Macaca fascicularis NOP58 – Nucleolar protein 58

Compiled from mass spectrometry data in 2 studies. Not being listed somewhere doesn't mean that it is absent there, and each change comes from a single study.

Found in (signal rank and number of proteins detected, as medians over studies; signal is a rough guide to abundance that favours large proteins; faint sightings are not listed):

• liver; no. 2400 of 4300 (1 study)
• cerebral cortex; no. 3100 of 5300 (1 study)
• spinal cord; no. 3400 of 5200 (1 study)